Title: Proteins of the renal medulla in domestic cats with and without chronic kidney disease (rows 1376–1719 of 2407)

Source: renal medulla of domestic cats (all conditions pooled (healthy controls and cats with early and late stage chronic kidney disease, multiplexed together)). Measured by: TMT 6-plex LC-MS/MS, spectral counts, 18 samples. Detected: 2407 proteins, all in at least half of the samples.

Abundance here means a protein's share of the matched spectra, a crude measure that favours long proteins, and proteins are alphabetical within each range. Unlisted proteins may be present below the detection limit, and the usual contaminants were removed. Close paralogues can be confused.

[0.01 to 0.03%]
A0A291NH74 (IgG lambda chain constant region); A0A291NHF5 (IgG constant region); A0ABI7VPR5 (acid phosphatase); A0ABI7WMV8 (Large ribosomal subunit protein eL14); A0ABI7WRM2 (Large ribosomal subunit protein eL31); A0ABI7XR15 (Ig-like domain-containing protein); A0ABI7XRC6 (Immunoglobulin lambda variable 3-22); A0ABI7XRD6 (Ig-like domain-containing protein); A0ABI7XYM9 (Protein lin-7 homolog); A0ABI7YIG6 (40S ribosomal protein S25); A0ABI7YJU4 (Lipocalin/cytosolic fatty-acid binding domain-containing protein); A0ABI7YNF9 (MLLT6, PHD finger containing); A0ABI7Z4G5 (MAC-inhibitory protein); A0ABI7ZAJ7 (RRM domain-containing protein); A0ABI7ZHL7 (Casein kinase II subunit beta); A0ABI7ZIK5 (Tubulin alpha chain); A0ABI7ZKH2 (RAB11B, member RAS oncogene family); A0ABI8A1V2 (PDZ and LIM domain protein 2); A0ABI8A1V5 (40S ribosomal protein S15); A0ABI8AG21 (peptidylprolyl isomerase); A0ABI8AIN2 (Mitochondrial import inner membrane translocase subunit TIM50); AAK1 (AP2-associated protein kinase 1) [A0ABI7ZE85]; ABCB7 (Iron-sulfur clusters transporter ABCB7, mitochondrial) [A0ABI7VSJ8]; ABI1 (Abl interactor 1) [A0ABI7YS12]; ABLIM1 (Actin binding LIM protein 1) [A0ABI7WTD5]; ACBD3 (Acyl-CoA binding domain containing 3) [A0ABI7WT68]; ACIN1 (SAP domain-containing protein) [A0ABI7XFZ2].
ACOX1 (Acyl-coenzyme A oxidase) [A0ABI8AGI4]; ACSL3 (long-chain-fatty-acid--CoA ligase) [A0ABI7ZPK7]; AFAP1L2 (PH domain-containing protein) [A0ABI7W395]; AFDN (Afadin, adherens junction formation factor) [A0ABI7ZT48]; AHSA1 (Activator of Hsp90 ATPase AHSA1-like N-terminal domain-containing protein) [A0ABI7ZSU1]; AIF1L (Allograft inflammatory factor 1 like) [A0ABI8APK7]; AKR1C3 (NADP-dependent oxidoreductase domain-containing protein) [A0ABI7XTY8]; ALDH1A3 (Aldehyde dehydrogenase domain-containing protein) [A0ABI7WNY6]; ALDH3A1 (Aldehyde dehydrogenase) [A0ABI7XUD7]; ALDOC (Fructose-bisphosphate aldolase) [A0ABI7ZFD5]; ALPL (Alkaline phosphatase, tissue-nonspecific isozyme) [Q29486]; ALYREF (RRM domain-containing protein) [A0ABI7YB20]; AMY2B (Alpha-amylase) [A0ABI7Y2T0]; ANK1 (Ankyrin 1) [A0ABI8A0S6]; ANKFY1 (Ankyrin repeat and FYVE domain containing 1) [A0ABI7XGR6]; ANO10 (Anoctamin) [A0ABI7WDH8]; AP3M1 (AP-3 complex subunit mu-1) [A0ABI7ZZJ7]; APOM (Apolipoprotein M) [A0ABI7ZGX9]; APPL1 (Adaptor protein, phosphotyrosine interacting with PH domain and leucine zipper 1) [A0ABI7ZPM7]; AQP2 (Aquaporin-2) [A0ABI8A8N2]; ARFIP1 (AH domain-containing protein) [A0ABI7ZCG1]; ARHGAP17 (Rho GTPase activating protein 17) [A0ABI7YBR3]; ARL15 (ARF like GTPase 15) [A0ABI7XPP4]; ARRB1 (Beta-arrestin-1) [A0ABI8A6F0]; ASPA (Aspartoacylase) [A0ABI7ZW34]; ATAD1 (Outer mitochondrial transmembrane helix translocase) [A0ABI7WD88]; ATP5F1D (ATP synthase F(1) complex subunit delta, mitochondrial) [A0ABI7ZYB1].
ATPase8 (ATP synthase complex subunit 8) [Q7HLH2]; BCKDK (Protein-serine/threonine kinase) [A0ABI7XQ68]; BOLA2 (BolA family member 2) [A0ABI7ZX86]; BRK1 (BRICK1 subunit of SCAR/WAVE actin nucleating complex) [A0ABI7WZC4]; BROX (BRO1 domain-containing protein BROX) [A0ABI7W6V4]; BSND (Barttin CLCNK type accessory subunit beta) [A0ABI7ZR43]; BTD (Biotinidase) [A0ABI7ZYL8]; BUB3 (BUB3 mitotic checkpoint protein) [A0ABI7X8U4]; C1QC (C1q domain-containing protein) [A0ABI7YIW5]; C1R (complement subcomponent C1r) [A0ABI7YST5]; C1S (Complement C1s) [A0ABI7YR20]; C8G (Complement C8 gamma chain) [A0ABI8AH58]; CACYBP (Calcyclin-binding protein) [A0ABI7WFD6]; CAMP (Cathelicidin antimicrobial peptide C-terminal domain-containing protein) [A0ABI8AQL2]; CAPS (EF-hand domain-containing protein) [A0ABI7ZWB9]; CASR (Extracellular calcium-sensing receptor) [A0ABI7YY68]; CBX3 (Chromobox 3) [A0ABI7XN01]; CCAR1 (SAP domain-containing protein) [A0ABI7XTY3]; CD44 (CD44 antigen) [A0ABI7YNP0]; CD63 (CD63 antigen) [Q76B49]; CD93 (CD93 molecule) [A0ABI7VVP1]; CETN2 (EF-hand domain-containing protein) [A0ABI7VRJ7]; CFL2 (ADF-H domain-containing protein) [A0ABI7X040]; CHCHD2 (CHCH domain-containing protein) [A0ABI7XXM0]; CLCC1 (Chloride channel CLIC-like protein 1) [A0ABI7ZH99]; CNBP (CCHC-type domain-containing protein) [A0ABI7WW37]; CNPY4 (Canopy FGF signaling regulator 4) [A0ABI7W5M9].
COL1A2 (Fibrillar collagen NC1 domain-containing protein) [A0ABI7WFR3]; COPS3 (COP9 signalosome complex subunit 3) [A0ABI7Y860]; COPS5 (MPN domain-containing protein) [A0ABI7WDK5]; COPS7A (PCI domain-containing protein) [A0ABI7YDA4]; COQ3 (Ubiquinone biosynthesis O-methyltransferase, mitochondrial) [A0ABI7WVA4]; COX11 (EF-hand domain-containing protein) [A0ABI7WII9]; COX15 (Cytochrome c oxidase assembly homolog COX15) [A0ABI7YH45]; CSE1L (Exportin-2) [A0ABI7ZRW1]; CTSC (Dipeptidyl peptidase 1) [A0ABI7Y3X7]; CYP4F3 (Cytochrome P450 family 4 subfamily F member 3) [A0ABI8AG90]; DAG1 (Dystroglycan 1) [B4XEM8]; DAZAP1 (RRM domain-containing protein) [A0ABI8A1P6]; DCTN3 (Dynactin subunit 3) [A0ABI7XGW3]; DHRS1 (Dehydrogenase/reductase 1) [A0ABI8A5J3]; DNAJA1 (DnaJ heat shock protein family (Hsp40) member A1) [A0ABI7X9M0]; DNAJC8 (J domain-containing protein) [A0ABI7ZSV9]; DNASE2 (Deoxyribonuclease-2-alpha) [A0ABI8ARS7]; DNER (MACPF domain-containing protein) [A0ABI8A6C1]; DPP7 (Dipeptidyl peptidase 7) [A0ABI7YSY0]; DYNC1LI2 (Dynein light intermediate chain) [A0ABI7W4X0]; EIF1 (SUI1 domain-containing protein) [A0ABI7Z467]; EIF2A (Eukaryotic translation initiation factor 2A) [A0ABI7WQC4]; EIF2S2 (Eukaryotic translation initiation factor 2 subunit 2) [A0ABI8A9Q1]; EIF3D (Eukaryotic translation initiation factor 3 subunit D) [A0ABI8AAD7]; EIF3K (Eukaryotic translation initiation factor 3 subunit K) [A0ABI8ABP3]; EIF4B (RRM domain-containing protein) [A0ABI8AMC7]; EIF4G2 (Eukaryotic translation initiation factor 4 gamma 2) [A0ABI7YNH9].
EIF5B (Eukaryotic translation initiation factor 5B) [A0ABI7W3M4]; ELOA (Elongin-A) [A0ABI8AMP1]; ENPP6 (glycerophosphocholine cholinephosphodiesterase) [A0ABI7WY19]; EPB41 (Protein 4.1) [A0ABI7ZZS3]; EPB41L3 (FERM domain-containing protein) [A0ABI7W948]; EPHX1 (Epoxide hydrolase N-terminal domain-containing protein) [A0ABI7WRD4]; F12 (Coagulation factor XII) [A0A5K1V299]; FAF2 (UBX domain-containing protein) [A0ABI7ZLQ4]; FAM151A (Protein FAM151A) [A0ABI7YS76]; FARSA (Phenylalanine--tRNA ligase alpha subunit) [A0ABI8ARW3]; FARSB (Phenylalanine--tRNA ligase beta subunit) [A0ABI7ZA70]; FBLIM1 (Filamin binding LIM protein 1) [A0ABI8ANN9]; FBLL1 (Fibrillarin) [A0ABI8AII1]; FBLN5 (EGF-like domain-containing protein) [A0ABI7XRR0]; FBXO2 (F-box protein 2) [A0ABI8ALC5]; FCGRT (IgG receptor FcRn large subunit p51) [A0ABI7ZP68]; FDPS (Farnesyl pyrophosphate synthase) [A0ABI7WY04]; FDXR (NADPH:adrenodoxin oxidoreductase, mitochondrial) [A0ABI8AL56]; Feca-DRB (MHC class II antigen beta chain) [C6ZK80]; FGF2 (Sodium/potassium-transporting ATPase subunit beta-3) [A0ABI7XL41]; FGF3 (Ribosomal protein L15) [A0ABI7WZE3]; FKBP1B (S100/CaBP-9k-type calcium binding subdomain domain-containing protein) [A0ABI7WVN8]; FLAI-K (MHC class I antigen) [A0A516V1B4]; FN3KRP (protein-ribulosamine 3-kinase) [A0ABI7WIG1]; FUNDC2 (FUN14 domain-containing protein 2) [A0ABI7VTB5]; GAA (Lysosomal alpha-glucosidase) [A0ABI7Z3L8]; GCLC (Glutamate--cysteine ligase) [A0ABI7ZAQ6].
GLRX (Glutaredoxin-1) [A0ABI7WSP4]; GMFB (Glia maturation factor) [A0ABI7WLN9]; GNA11 (Guanine nucleotide-binding protein subunit alpha) [A0ABI8ARC0]; GNB4 (G protein subunit beta 4) [A0ABI7Z5G8]; GNL1 (Guanine nucleotide-binding protein-like 1) [A0ABI7ZV55]; GNPAT (Dihydroxyacetone phosphate acyltransferase) [A0ABI7XL19]; GOSR1 (Golgi SNAP receptor complex member 1) [A0ABI8A7X1]; GRN (G-protein coupled receptors family 2 profile 1 domain-containing protein) [A0ABI7ZKN1]; GTF2I (General transcription factor IIi) [A0ABI7YDT9]; GTPBP3 (N-acetylglucosamine-6-phosphate deacetylase) [A0ABI7WKQ7]; HACD3 (Very-long-chain (3R)-3-hydroxyacyl-CoA dehydratase) [A0ABI7Y8X5]; HDAC2 (Histone deacetylase 2) [A0ABI7X931]; HEXA (Beta-hexosaminidase) [G4XSV9]; HINT1 (Histidine triad nucleotide binding protein 1) [A0ABI7YCM6]; HMGB3 (HMG box domain-containing protein) [A0ABI7VTJ9]; HNRNPDL (RRM domain-containing protein) [A0ABI7Z3V7]; HNRNPH3 (RRM domain-containing protein) [A0ABI7ZBL6]; HNRNPUL1 (Uncharacterized protein) [A0ABI7XBA3]; HYKK (Hydroxylysine kinase) [A0ABI7XHB0]; IDI1 (isopentenyl-diphosphate Delta-isomerase) [A0ABI7YN79]; IGFALS (Insulin like growth factor binding protein acid labile subunit) [A0ABI7WBJ0]; IL1RAP (Interleukin 1 receptor accessory protein) [A0ABI7YTU3]; IMPA2 (Inositol-1-monophosphatase) [A0ABI7WB41]; IMPDH2 (Inosine-5'-monophosphate dehydrogenase) [A0ABI8ASS7]; IQGAP2 (IQ motif containing GTPase activating protein 2) [A0ABI7Z515]; JUP (Junction plakoglobin) [A0ABI8A071]; KLC4 (Kinesin light chain) [A0ABI8AI97].
LAMB2 (Laminin subunit beta 2) [A0ABI8ASV9]; LARS1 (leucine--tRNA ligase) [A0ABI7Y1U2]; LMOD1 (WH2 domain-containing protein) [A0ABI7W838]; LOC101094758 (H3 clustered histone 10) [A0ABI7Y759]; LOC101095098 (Albumin domain-containing protein) [A0ABI7XF01]; LOC123385946 (UBC core domain-containing protein) [A0ABI7Y074]; LONP2 (Lon protease homolog 2, peroxisomal) [A0ABI7W5S6]; LRRFIP1 (LRR binding FLII interacting protein 1) [A0ABI7WZS2]; LSM6 (Sm domain-containing protein) [A0ABI7YRH7]; M3WB02 (Galectin); MAP1S (Microtubule associated protein 1S) [A0ABI8ASN9]; MAP2K1 (Dual specificity mitogen-activated protein kinase kinase 1) [A0ABI7XUF0]; MAPRE2 (Microtubule associated protein RP/EB family member 2) [A0ABI7XK63]; MARS1 (Methionine--tRNA ligase, cytoplasmic) [A0ABI7YV69]; MAVS (Caspase recruitment domain-containing protein) [A0ABI8AKZ1]; MECR (Enoyl-[acyl-carrier-protein] reductase, mitochondrial) [A0ABI8A2T1]; METTL7A (Methyltransferase type 11 domain-containing protein) [A0ABI8ADC6]; MIX23 (Protein MIX23) [A0ABI7YVS9]; MMRN2 (Multimerin 2) [A0ABI7WMI4]; MPC2 (Mitochondrial pyruvate carrier) [A0ABI7WJH7]; MPRIP (PH domain-containing protein) [A0ABI7YER9]; MRC2 (Mannose receptor C type 2) [A0ABI7YSA7]; MRI1 (Methylthioribose-1-phosphate isomerase) [A0ABI8AST3]; MRPL1 (Large ribosomal subunit protein uL1m) [A0ABI7ZLU2]; MRPL13 (UBC core domain-containing protein) [A0ABI8AF06]; MRPL44 (Large ribosomal subunit protein mL44) [A0ABI7ZJE9]; MSI2 (RRM domain-containing protein) [A0ABI7Y174].
MTX2 (Metaxin 2) [A0ABI7Z5X9]; MX1 (Interferon-induced GTP-binding protein Mx1) [A0ABI7XYM1]; MYO18A (Myosin XVIIIA) [A0ABI8AK07]; MYO1B (Myosin IB) [A0ABI7ZRF9]; NAGK (N-acetyl-D-glucosamine kinase) [A0ABI7XNZ7]; NAP1L1 (Nucleosome assembly protein 1 like 1) [A0ABI7WVD6]; NAXE (NAD(P)H-hydrate epimerase) [A0ABI7X5R1]; NCALD (Neurocalcin-delta) [A0ABI7Z0S1]; NCKAP1 (Nck-associated protein 1) [A0ABI7Z1X5]; NDUFA12 (NADH dehydrogenase [ubiquinone] 1 alpha subcomplex subunit 12) [A0ABI7ZTA9]; NDUFA13 (NADH dehydrogenase [ubiquinone] 1 alpha subcomplex subunit 13) [A0ABI8AER6]; NDUFS4 (NADH dehydrogenase [ubiquinone] iron-sulfur protein 4, mitochondrial) [A0ABI7XQT1]; NDUFS5 (NADH dehydrogenase [ubiquinone] iron-sulfur protein 5) [A0ABI8AEE7]; NDUFS8 (NADH dehydrogenase [ubiquinone] iron-sulfur protein 8, mitochondrial) [A0ABI8AIX6]; NEB (SH3 domain-containing protein) [A0ABI7YAZ2]; NFKB1 (Nuclear factor NF-kappa-B p105 subunit) [A0ABI7YP10]; NIBAN1 (Niban 1/2/3 domain-containing protein) [A0ABI7WMA9]; NIF3L1 (NIF3-like protein 1) [A0ABI7ZZB8]; NOP56 (Nucleolar protein 56) [A0ABI7Z0S6]; NPTN (Ig-like domain-containing protein) [A0ABI8A4P9]; NUCKS1 (Nuclear casein kinase and cyclin dependent kinase substrate 1) [A0ABI7XUI0]; NUDC (Nuclear migration protein nudC) [A0ABI8A7A7]; NUDT7 (Nudix hydrolase domain-containing protein) [A0ABI7WP96]; OLFML3 (Olfactomedin like 3) [A0ABI8ADT0]; OPLAH (5-oxoprolinase, ATP-hydrolysing) [A0ABI7VT47]; OTUB1 (Ubiquitin thioesterase) [A0ABI8AJF0]; PALM (Paralemmin-1) [A0ABI8A3Z7].
PALM3 (Paralemmin 3) [A0ABI8ASW0]; PARP1 (Poly [ADP-ribose] polymerase) [A0ABI7WKR3]; PAWR (Pro-apoptotic WT1 regulator) [A0ABI7X3Y7]; PCK1 (Phosphoenolpyruvate carboxykinase, cytosolic) [A0ABI7WKA3]; PDXDC1 (Pyridoxal-dependent decarboxylase domain-containing protein 1) [A0ABI7Y0Y9]; PFDN1 (Prefoldin subunit 1) [A0ABI7ZXC6]; PFN2 (Profilin) [A0ABI7Y551]; PGLYRP2 (Peptidoglycan recognition protein 2) [A0ABI8A178]; PHF5A (PHD finger protein 5A) [A0ABI8AG18]; PHLDB1 (PH domain-containing protein) [A0ABI8A001]; PHYHIPL (Fibronectin type-III domain-containing protein) [A0ABI7XZC2]; PIP4K2A (Phosphatidylinositol 5-phosphate 4-kinase type-2 alpha) [A0ABI7Y9Z0]; PLEKHA5 (Pleckstrin homology domain containing A7) [A0ABI7XND1]; PLEKHO2 (PH domain-containing protein) [A0ABI7ZH29]; PLS1 (Plastin 1) [A0ABI7YV17]; PM20D1 (Peptidase M20 dimerisation domain-containing protein) [A0ABI7XTH0]; POR (NADPH--cytochrome P450 reductase) [A0ABI7WFJ3]; PPP2R2D (Serine/threonine-protein phosphatase 2A 55 kDa regulatory subunit B) [A0ABI7ZTM5]; PPP3CA (Serine/threonine-protein phosphatase) [A0ABI7YKJ5]; PPP3R1 (Protein phosphatase 3 regulatory subunit B, alpha) [A0ABI7YZ23]; PPP5C (Serine/threonine-protein phosphatase) [A0ABI8A694]; PRMT5 (Protein arginine N-methyltransferase 5) [A0ABI7XKM1]; PRRC1 (Non-canonical purine NTP phosphatase/PRRC1 domain-containing protein) [A0ABI7YVQ3]; PSMA1 (Proteasome subunit alpha type-1) [A0ABI7YPY2]; PSMD7 (MPN domain-containing protein) [A0ABI7WB74]; PTGR2 (Prostaglandin reductase 2) [A0ABI8A830]; PTK2 (Focal adhesion kinase 1) [A0ABI7WG58].
PTPN6 (Tyrosine-protein phosphatase non-receptor type) [A0ABI7YN24]; Q6BCI1 (Small ribosomal subunit protein eS19); QARS1 (glutamine--tRNA ligase) [A0ABI8ASW9]; RAB3GAP1 (Rab3 GTPase-activating protein catalytic subunit) [A0ABI7YCG6]; RALY (RRM domain-containing protein) [A0ABI8A8Z7]; RANBP2 (RAN binding protein 2) [A0ABI7W1R7]; RAP1A (small monomeric GTPase) [A0ABI8A4B4]; RBBP4 (Histone-binding protein RBBP4-like N-terminal domain-containing protein) [A0ABI8AMN5]; RBBP7 (Histone-binding protein RBBP4-like N-terminal domain-containing protein) [A0ABI7W2K5]; RBM39 (RRM domain-containing protein) [A0ABI7ZV41]; RBPMS (RNA binding protein, mRNA processing factor) [A0ABI7YNU5]; RCC2 (Regulator of chromosome condensation 2) [A0ABI8AE57]; RCSD1 (RCSD domain containing 1) [A0ABI7WGC5]; REXO2 (Exonuclease domain-containing protein) [A0ABI7YM49]; RND2 (Small ribosomal subunit protein eS28) [A0ABI8ASW5]; RO60 (TROVE domain-containing protein) [A0ABI7Y3N1]; RPL10 (Ribosomal protein L10e/L16 domain-containing protein) [A0ABI7VUF4]; RPL19 (Ribosomal protein L19) [A0ABI8AFF1]; RPL27A (Large ribosomal subunit protein uL15) [A0ABI7XEA1]; RPL9 (Large ribosomal subunit protein uL6) [A0ABI7YIG8]; RPRD1B (Regulation of nuclear pre-mRNA domain-containing protein) [A0ABI7Y3L7]; RPS24 (40S ribosomal protein S24) [A0ABI7YUB4]; RPS26 (40S ribosomal protein S26) [A0ABI7ZKG3]; RRAS (RAS related) [A0ABI7ZNF5]; RRAS2 (RAS related 2) [A0ABI7XJ49]; RTN3 (Reticulon) [A0ABI8AGP9]; S100A4 (Protein S100) [A0ABI7WR36].
S100P (EF-hand domain-containing protein) [A0ABI7YZV3]; SAA1 (Serum amyloid A protein) [P19707]; SAMD13 (Cytochrome c oxidase subunit 7A1, mitochondrial) [A0ABI7ZTB0]; SCAMP2 (Secretory carrier-associated membrane protein) [A0ABI8A1D5]; SCARB2 (Scavenger receptor class B member 2) [A0ABI7YPN9]; SCLY (Selenocysteine lyase) [A0ABI7X0A7]; SCPEP1 (Carboxypeptidase) [A0ABI7ZWC6]; SCRIB (PDZ domain-containing protein) [A0ABI7VWH2]; SCRN2 (Secernin-2) [A0ABI8AJR8]; SDF2L1 (Platelet-activating factor acetylhydrolase IB subunit alpha1) [A0ABI7X7S6]; SEC14L2 (SEC14 like lipid binding 2) [A0ABI7YFI6]; SEC23A (Protein transport protein SEC23) [A0ABI7X7P2]; SEC23B (Protein transport protein SEC23) [A0ABI7VWI9]; SEMA4D (Semaphorin 4D) [A0ABI7WTC8]; SEPTIN10 (Septin-type G domain-containing protein) [A0ABI7VX35]; SF3A3 (Matrin-type domain-containing protein) [A0ABI8AKW4]; SF3B2 (PSP proline-rich domain-containing protein) [A0ABI8ART7]; SFRP1 (Secreted frizzled-related protein 1) [A0ABI7XWQ5]; SFXN5 (Sidoreflexin) [A0ABI7XKP7]; SH3GL1 (Endophilin-A2) [A0ABI8AR65]; SIRT2 (NAD-dependent protein deacetylase sirtuin-2) [A0ABI8A887]; SLC12A2 (Solute carrier family 12 member 2) [A0ABI7YV03]; SLC22A13 (Major facilitator superfamily (MFS) profile domain-containing protein) [A0ABI7WP16]; SLC44A2 (Choline transporter-like protein) [A0ABI8AKK4]; SLC5A8 (Sodium-coupled monocarboxylate transporter 1) [A0ABI7Y6W7]; SLC6A18 (Transporter) [A0ABI7VSZ6]; SLK (non-specific serine/threonine protein kinase) [A0ABI7VZE5].
SMTN (Calponin-homology (CH) domain-containing protein) [A0ABI7ZSC8]; SNRPD2 (Small nuclear ribonucleoprotein Sm D2) [A0ABI8AJU5]; SNTB1 (Syntrophin beta 1) [A0ABI7Y0W7]; SORBS1 (Sorbin and SH3 domain containing 1) [A0ABI7WUS8]; SPCS2 (Signal peptidase complex subunit 2) [A0ABI7Z4Q2]; SRC (Tyrosine-protein kinase) [A0ABI8A6B0]; SRP54 (Signal recognition particle 54 kDa protein) [A0ABI7X0U8]; SRRT (Arsenite-resistance protein 2) [A0ABI7W8R1]; SRSF4 (RRM domain-containing protein) [A0ABI8A253]; SRSF7 (Serine and arginine rich splicing factor 7) [A0ABI7YRK8]; STAT5B (Signal transducer and activator of transcription) [A0ABI7Z2I7]; STT3B (dolichyl-diphosphooligosaccharide--protein glycotransferase) [A0ABI7WYH8]; SULT1B1 (Sulfotransferase) [M3W895]; SYAP1 (BSD domain-containing protein) [A0ABI7W1V5]; TBC1D10A (Rab-GAP TBC domain-containing protein) [A0ABI7YQQ4]; TCEA1 (Transcription elongation factor A1) [A0ABI7Y3J7]; THEM4 (Acyl-coenzyme A thioesterase THEM4) [A0ABI7ZE61]; THUMPD1 (THUMP domain-containing protein) [A0ABI7YZD9]; THY1 (Thy-1 membrane glycoprotein) [A0ABI7YUA5]; THYN1 (Thymocyte nuclear protein 1) [A0ABI7XBA0]; TIMM10 (Mitochondrial import inner membrane translocase subunit) [A0ABI7ZAG0]; TIMM13 (Mitochondrial import inner membrane translocase subunit) [A0ABI7YMX0]; TM9SF3 (Transmembrane 9 superfamily member) [A0ABI7WYQ7]; TMED5 (GOLD domain-containing protein) [A0ABI7XS78]; TNKS1BP1 (FACT complex subunit SSRP1) [A0ABI7YJM3]; TNS2 (Tensin 2) [A0ABI8AMF4]; TOLLIP (Toll interacting protein) [A0ABI7W756].
TOM1L2 (Target of myb1 like 2 membrane trafficking protein) [A0ABI8AER0]; TOR1AIP1 (Torsin-1A-interacting protein 1) [A0ABI7WCU7]; TPT1 (Translationally-controlled tumor protein) [A0ABI7ZQR2]; TSN (Translin) [A0ABI7WKY0]; TSPAN8 (Tetraspanin) [A0ABI7WRJ1]; TSTD1 (Rhodanese domain-containing protein) [A0ABI7YFH6]; TXNDC12 (Thioredoxin domain-containing protein 12) [A0ABI7YSH7]; UBE2D2 (Ubiquitin conjugating enzyme E2 D2) [A0ABI7ZQG8]; UBE2M (Ubiquitin conjugating enzyme E2 M) [A0ABI8APN5]; UCHL3 (Ubiquitin carboxyl-terminal hydrolase) [A0ABI7VZW3]; UFL1 (E3 UFM1-protein ligase 1) [A0ABI7WWA1]; UROD (Uroporphyrinogen decarboxylase) [A0ABI7ZV93]; USP47 (Ubiquitin carboxyl-terminal hydrolase 47) [A0ABI7XNR2]; USP7 (Ubiquitin carboxyl-terminal hydrolase 7) [A0ABI7WNU8]; VPS13A (Vacuolar protein sorting 13 homolog A) [A0ABI7YWS2]; WDR61 (Superkiller complex protein 8) [A0ABI7Z344]; WFDC2 (WAP four-disulfide core domain protein 2) [A0ABI8A4Y9]; XPNPEP2 (X-prolyl aminopeptidase 2) [A0ABI7W527]; XPO7 (Importin N-terminal domain-containing protein) [A0ABI7Z9S0]; YWHAH (14-3-3 domain-containing protein) [A0ABI7YRY9].